# Peptide chain release factor 1 (prfA), Streptomyces coelicolor

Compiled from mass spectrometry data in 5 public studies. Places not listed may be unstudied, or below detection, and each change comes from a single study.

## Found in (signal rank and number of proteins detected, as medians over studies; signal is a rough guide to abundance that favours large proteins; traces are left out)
cultured cells: no. 610 of 1800 (3 studies, 380 to 1100)

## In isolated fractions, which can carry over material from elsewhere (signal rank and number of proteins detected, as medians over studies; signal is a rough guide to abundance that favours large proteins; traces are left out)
cultured cells, 70S ribosome fraction: no. 91 of 390 (1 study)

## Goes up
strain 2H1I vs wild type — Streptomyces coelicolor colonies grown on SFM agar — 2.2× (n=3)
strain 8H1B vs wild type — Streptomyces coelicolor colonies grown on SFM agar — 1.5× (n=3)
strain 9H1A vs wild type — Streptomyces coelicolor colonies grown on SFM agar — 1.7× (n=3)
strain 9H1B vs wild type — Streptomyces coelicolor colonies grown on SFM agar — 2× (n=3)

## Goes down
wblC deletion vs wild type, both treated with tetracycline — 70S ribosome fractions from Streptomyces coelicolor A3(2) wblC deletion mutant cells vs 70S ribosome fractions from wild-type Streptomyces coelicolor A3(2) cells — 2.5× (n=4)